**Plasmodium falciparum PF3D7_1453700 – HSP90 co-chaperone p23**

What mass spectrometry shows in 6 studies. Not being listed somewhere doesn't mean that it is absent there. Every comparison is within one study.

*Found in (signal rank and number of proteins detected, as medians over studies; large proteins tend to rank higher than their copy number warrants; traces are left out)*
* cultured cells: rank 110 of 3800 (2 studies, 86 to 130)
* asexual blood stage (Plasmodium falciparum with Homo sapiens): rank 170 of 5900 (1 study)
* gametocytes: rank 920 of 4300 (1 study)
* stage V gametocytes: rank 680 of 2300 (1 study)
* cultured cells (Plasmodium falciparum with Homo sapiens): rank 1400 of 2500 (1 study)

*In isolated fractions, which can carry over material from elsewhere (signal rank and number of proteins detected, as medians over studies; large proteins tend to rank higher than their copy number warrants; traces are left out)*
* gametocytes, 45-60% sucrose fraction: rank 35 of 1700 (1 study)
* gametocytes, 35-45% sucrose fraction: rank 47 of 1700 (1 study)
* gametocytes, 25-35% sucrose fraction: rank 73 of 1600 (1 study)